Spastin (SPAST), Homo sapiens (entries 1 to 196 of 392)

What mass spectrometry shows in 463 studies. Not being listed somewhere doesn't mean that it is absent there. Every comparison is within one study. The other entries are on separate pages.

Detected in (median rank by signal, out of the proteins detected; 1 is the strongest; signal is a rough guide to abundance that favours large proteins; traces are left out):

- soleus muscle | rank 1000 of 5800 (1 study)
- kidney organoids | rank 810 of 3500 (1 study)
- OCI-Ly1 cells | rank 1300 of 7900 (1 study)
- blastocyst | rank 1200 of 5800 (1 study)
- iPSC-derived neural cells | rank 1600 of 8300 (1 study)
- A549 cells (Homo sapiens with Influenza A virus) | rank 2000 of 8800 (2 studies, 1700 to 2300)
- LNCaP AI cells | rank 1800 of 6700 (1 study)
- NALM-6 cells | rank 2000 of 8100 (1 study)
- prefrontal cortex | rank 2100 of 8500 (1 study)
- NCI-H929 cells | rank 2100 of 8500 (1 study)
- SK-MEL-239 cells | rank 1600 of 4700 (1 study)
- iPSC-derived dopaminergic neurons | rank 2200 of 8800 (1 study)
- iPSC-derived cortical neurons | rank 1700 of 5500 (2 studies, 1300 to 2200)
- KBM-7 cells | rank 2100 of 7500 (1 study)
- iPSC-derived neuronal cells | rank 2100 of 7600 (1 study)
- medulla oblongata | rank 1300 of 2900 (1 study)
- RC-K8 cells | rank 2200 of 7800 (1 study)
- EBC-1 cells | rank 2300 of 7100 (1 study)
- embryoid bodies | rank 2300 of 7200 (1 study)
- induced neurons | rank 2400 of 7600 (3 studies, 2200 to 2400)
- BT-20 cells | rank 2500 of 8100 (1 study)
- TEX cells | rank 2300 of 6800 (1 study)
- Ishikawa cells | rank 2400 of 6800 (1 study)
- JJN-3 cells | rank 2700 of 8400 (1 study)
- DAOY cells | rank 2400 of 7000 (1 study)
- brain organoids (Homo sapiens with Oropouche virus) | rank 2100 of 5200 (1 study)
- ARPE-19 cells | rank 2400 of 6600 (2 studies, 1100 to 3600)
- CD34+ hematopoietic stem/progenitor cells | rank 2500 of 7000 (1 study)
- SK-MEL-28 cells | rank 3100 of 11000 (1 study)
- HEK293 Flp-In cells | rank 2700 of 8400 (1 study)
- T-REx-293 cells | rank 2900 of 8900 (1 study)
- ovarian clear cell carcinoma cells | rank 2400 of 6100 (1 study)
- SKOV3-IP1 cells | rank 2400 of 6300 (1 study)
- A-498 cells | rank 2600 of 7400 (1 study)
- cervical squamous cell carcinoma cells | rank 2500 of 6300 (1 study)
- OVCAR-8 cells | rank 2500 of 6300 (2 studies, 2400 to 2500)
- THP-1 macrophages (Homo sapiens with Vaccinia virus) | rank 2600 of 7200 (1 study)
- iPSC-derived neurons | rank 2600 of 6900 (5 studies, 2000 to 4500)
- HLE-B3 cells | rank 2100 of 4600 (1 study)
- fibroblasts | rank 2700 of 7300 (1 study)
- fibroblasts (Homo sapiens with Murine respirovirus) | rank 2700 of 7300 (1 study)
- A2780 cells | rank 2700 of 7300 (3 studies, 1300 to 3800)
- OCI cells | rank 1600 of 2600 (1 study)
- giant cell tumor of bone cells | rank 2700 of 7000 (1 study)
- 22Rv1 cells | rank 2700 of 7000 (2 studies, 1700 to 3600)
- U1 cells (Homo sapiens with Human immunodeficiency virus 1) | rank 2600 of 6400 (1 study)
- MAST109 cells | rank 3000 of 8700 (1 study)
- MDA-MB-468 cells | rank 2600 of 6200 (4 studies, 2300 to 3200)
- Ramos cells | rank 2600 of 6600 (3 studies, 2200 to 3200)
- 1321N1 cells | rank 3400 of 11000 (1 study)
- blood platelets | rank 2000 of 3700 (2 studies, 1900 to 2100)
- NCI-H1568 cells | rank 2800 of 7200 (1 study)
- KM12L4a cells | rank 2600 of 5600 (1 study)
- LM2 cells | rank 2900 of 7400 (1 study)
- VL-17A cells | rank 2700 of 6100 (1 study)
- 293T cells (Homo sapiens with Severe acute respiratory syndrome coronavirus 2) | rank 3000 of 7600 (1 study)
- K562 cells | rank 2900 of 7000 (16 studies, middle half 2300 to 3800)
- KCNR cells | rank 3200 of 8700 (1 study)
- SH-SY5Y cells | rank 3000 of 7500 (12 studies, middle half 2700 to 3400)
- 293T cells | rank 3000 of 7600 (1 study)
- kidney tubular epithelial cells | rank 3300 of 9200 (1 study)
- osteosarcoma cells | rank 2900 of 7100 (1 study)
- SNU-C5 cells (Homo sapiens with Escherichia coli) | rank 3400 of 9100 (1 study)
- DLD-1 cells | rank 3100 of 7800 (4 studies, 1700 to 4700)
- THP-1 cells (Homo sapiens with Semliki Forest virus) | rank 2500 of 4900 (1 study)
- SUM159PT cells | rank 2900 of 6400 (3 studies, 2800 to 3700)
- MD55A3 cells | rank 3200 of 7700 (1 study)
- monocytes | rank 2300 of 3900 (1 study)
- Flp-In T-REx 293 cells | rank 3300 of 8300 (1 study)
- mesangial cells | rank 3000 of 6800 (1 study)
- A549 cells (Homo sapiens with Severe acute respiratory syndrome coronavirus 2) | rank 2800 of 6000 (2 studies, 2800 to 2900)
- left ventricle | rank 2200 of 3800 (1 study)
- neural stem cells | rank 3400 of 8400 (2 studies, 3200 to 3500)
- Mast97 cells | rank 3400 of 8700 (1 study)
- monocyte-derived macrophages | rank 2800 of 5700 (3 studies, 1900 to 3900)
- THP-1 macrophages | rank 2900 of 6300 (2 studies, 2400 to 3500)
- glioblastoma cells | rank 3000 of 6800 (2 studies, 2400 to 3700)
- differentiated neural progenitor cells | rank 2900 of 5900 (1 study)
- SNU-C5 cells | rank 3300 of 8000 (1 study)
- OPM-2 cells | rank 3400 of 8100 (1 study)
- parietal cortex | rank 2300 of 3700 (1 study)
- HFFF2 cells | rank 3100 of 6700 (1 study)
- SK-N-SH cells (Homo sapiens with Severe acute respiratory syndrome coronavirus 2) | rank 2600 of 4600 (1 study)
- D283 Med cells | rank 3700 of 9600 (1 study)
- osteoblasts | rank 3200 of 7100 (1 study)
- valve interstitial cells | rank 3300 of 7600 (1 study)
- U937 cells | rank 3000 of 6100 (4 studies, 2500 to 3400)
- peripheral blood mononuclear cells | rank 3000 of 6100 (4 studies, 2100 to 4300)
- NCI-H2030 cells | rank 3400 of 7900 (1 study)
- neurons | rank 2900 of 5800 (1 study)
- LS180 cells | rank 4000 of 11000 (1 study)
- A549 cells | rank 3300 of 7300 (16 studies, middle half 2700 to 3700)
- NB1 cells | rank 3500 of 8300 (2 studies, 2500 to 4600)
- cancer cell lines | rank 3200 of 6900 (2 studies, 1800 to 4600)
- bone marrow mesenchymal stem cells | rank 3200 of 7100 (1 study)
- RPMI-8226 cells | rank 3000 of 6200 (2 studies, 2900 to 3100)
- placenta barrier model | rank 3300 of 7000 (1 study)
- Huh7 cells (Homo sapiens with Severe acute respiratory syndrome coronavirus 2) | rank 3400 of 7600 (1 study)
- neutrophils | rank 2400 of 3800 (2 studies, 1400 to 3400)
- LP-1 cells | rank 3500 of 8100 (1 study)
- SW480 cells | rank 3400 of 7400 (6 studies, 2100 to 5100)
- PSN1 cells | rank 3700 of 8900 (1 study)
- double-positive cells | rank 3000 of 5800 (1 study)
- MelJuSo cells | rank 3200 of 6700 (1 study)
- blood neutrophils | rank 2500 of 4100 (5 studies, 500 to 3000)
- RKO cells | rank 3300 of 7100 (4 studies, 2700 to 4500)
- breast tumor | rank 2900 of 5400 (2 studies, 2500 to 3300)
- dermal microvascular endothelial cells | rank 3200 of 6500 (1 study)
- entorhinal cortex | rank 2800 of 4800 (1 study)
- cerebral organoids | rank 3300 of 6800 (5 studies, 2900 to 3900)
- QBI-293 cells | rank 3300 of 7000 (1 study)
- K029A cells | rank 3200 of 6600 (1 study)
- MV4-11 cells | rank 3300 of 7000 (4 studies, 2900 to 4000)
- SW620 cells | rank 3400 of 7300 (2 studies, 3200 to 3600)
- lymphoma cell lines | rank 3800 of 9100 (1 study)
- leukemic stem/progenitor cells | rank 3600 of 7800 (1 study)
- A431 cells | rank 3600 of 7900 (1 study)
- HL-60 cells | rank 2800 of 4800 (2 studies, 2300 to 3400)
- LS174T cells | rank 3100 of 6000 (1 study)
- foreskin fibroblasts | rank 3400 of 7200 (1 study)
- T cells | rank 2900 of 5100 (3 studies, 2100 to 3100)
- 1BR3-hTERT cells | rank 3500 of 7400 (1 study)
- neural progenitor cells | rank 3300 of 6500 (4 studies, 1100 to 3400)
- EA.hy926 cells | rank 3600 of 7900 (2 studies, 3400 to 3900)
- HEK293 cells | rank 3500 of 7300 (20 studies, middle half 3000 to 4100)
- SEM cells | rank 3700 of 8100 (1 study)
- melanoma cells | rank 3500 of 7400 (1 study)
- THP-1 cells | rank 3200 of 5900 (8 studies, middle half 2700 to 3700)
- mobilized peripheral blood CD34+ cells | rank 3800 of 8300 (1 study)
- umbilical vein endothelial cells | rank 3200 of 5900 (3 studies, 2800 to 3900)
- Kasumi-1 cells | rank 2800 of 4500 (2 studies, 2000 to 3600)
- HFFF2 cells (Homo sapiens with Human betaherpesvirus 5) | rank 3400 of 6800 (1 study)
- SET-2 cells | rank 3200 of 5900 (1 study)
- organotypic epidermis | rank 3400 of 6700 (1 study)
- HCT116 cells | rank 3600 of 7400 (11 studies, middle half 3500 to 3900)
- Caco-2 cells | rank 3500 of 7100 (2 studies, 2500 to 4500)
- brain | rank 3100 of 5500 (2 studies, 3000 to 3200)
- medulloblastoma | rank 3700 of 7700 (2 studies, 3300 to 4100)
- iPSC-derived microglia | rank 3500 of 6700 (2 studies, 3100 to 3900)
- cortical organoids | rank 3100 of 5500 (2 studies, 2900 to 3400)
- HEK293A cells | rank 2800 of 4400 (1 study)
- mesenchymal stem cells | rank 3600 of 7200 (2 studies, 3500 to 3700)
- A549-hACE2 cells (Homo sapiens with Severe acute respiratory syndrome coronavirus 2) | rank 3500 of 6700 (1 study)
- HaCaT cells (Homo sapiens with Human alphaherpesvirus 1) | rank 3200 of 5800 (1 study)
- MIA PaCa-2 cells | rank 3600 of 6900 (4 studies, 1700 to 4900)
- MFM223 and MDA-MB-231 cells | rank 3600 of 6900 (1 study)
- T24 cells | rank 3800 of 7700 (2 studies, 3100 to 4400)
- MM.1S cells | rank 3600 of 6800 (5 studies, 2800 to 4700)
- iPSC-derived astrocytes (Homo sapiens with JC polyomavirus) | rank 3700 of 7600 (1 study)
- HEL cells | rank 3200 of 5500 (1 study)
- hippocampus | rank 3100 of 5000 (2 studies, 2900 to 3200)
- MOLM-13 cells | rank 3000 of 4800 (4 studies, 1400 to 4700)
- A375 cells | rank 3700 of 7400 (6 studies, 3000 to 4300)
- HEK293T cells | rank 3600 of 7100 (21 studies, middle half 2900 to 3800)
- intermediate monocytes | rank 2800 of 4100 (1 study)
- HAP1 cells | rank 3700 of 7100 (9 studies, middle half 2700 to 4200)
- temporal cortex | rank 3200 of 5300 (1 study)
- diffuse intrinsic pontine glioma cells | rank 2800 of 4100 (1 study)
- SK-N-BE(2) cells | rank 3500 of 6600 (2 studies, 3400 to 3600)
- Burkitt lymphoma tumor | rank 3000 of 4900 (1 study)
- HFFF-TERT fibroblasts (Homo sapiens with Human betaherpesvirus 5) | rank 3600 of 7000 (2 studies, 3100 to 4200)
- hTERT RPE-1 cells | rank 3900 of 7800 (2 studies, 2600 to 5100)
- Caco-2 cells (Homo sapiens with Severe acute respiratory syndrome coronavirus 2) | rank 3500 of 6300 (2 studies, 2400 to 4600)
- induced pluripotent stem cells | rank 3900 of 7800 (11 studies, middle half 3400 to 4200)
- HEL92.1.7 cells | rank 3400 of 5800 (1 study)
- liver | rank 3700 of 7000 (3 studies, 3300 to 4100)
- lung | rank 4300 of 9800 (2 studies, 3800 to 4900)
- mammary epithelial and breast cancer cell lines | rank 2900 of 4300 (1 study)
- white matter | rank 3700 of 6900 (1 study)
- fibroblasts (Homo sapiens with human cytomegalovirus) | rank 3600 of 6600 (1 study)
- embryonic stem cells | rank 4000 of 8100 (4 studies, 3200 to 4500)
- BeWo b30 cells | rank 2800 of 4000 (1 study)
- A549-hACE2 cells | rank 3600 of 6700 (1 study)
- CA1 region of hippocampus | rank 3200 of 5300 (1 study)
- U2OS cells | rank 3800 of 7400 (9 studies, middle half 3400 to 4000)
- HaCaT cells | rank 4100 of 8400 (3 studies, 3300 to 4500)
- CD4+ T cells | rank 3900 of 7700 (2 studies, 3100 to 4800)
- A549-ACE2 cells | rank 3500 of 6000 (2 studies, 3400 to 3600)
- A549 cells (Homo sapiens with Human adenovirus C serotype 5) | rank 3400 of 5600 (1 study)
- prostate cancer cells | rank 4400 of 9600 (1 study)
- SaOS-2 cells | rank 3800 of 7000 (1 study)
- RS4;11 cells | rank 3400 of 5800 (1 study)
- iPSC-derived astrocytes | rank 3800 of 6900 (2 studies, 2900 to 4600)
- SK-N-BE(2) cells (Homo sapiens with Human alphaherpesvirus 3) | rank 3400 of 5600 (1 study)
- MDA-MB-231 cells | rank 3700 of 6500 (10 studies, middle half 3400 to 4400)
- luminal progenitor cells | rank 3500 of 5800 (1 study)
- medulloblastoma tumor | rank 4100 of 8300 (1 study)
- Huh7 cells | rank 4100 of 8200 (5 studies, 3400 to 6300)
- iPSC-derived midbrain dopaminergic neurons | rank 3700 of 6800 (2 studies, 3200 to 4300)
- endothelial colony forming cells | rank 4200 of 8300 (1 study)
- JeKo-1 cells | rank 3400 of 5500 (1 study)
- T-ALL cells | rank 4000 of 7500 (1 study)
- KG-1 cells | rank 3600 of 6000 (1 study)
- H9 embryonic stem cells | rank 3100 of 4600 (1 study)
- HUVEC | rank 4200 of 8500 (3 studies, 3900 to 4300)
- AML cells | rank 3500 of 5700 (1 study)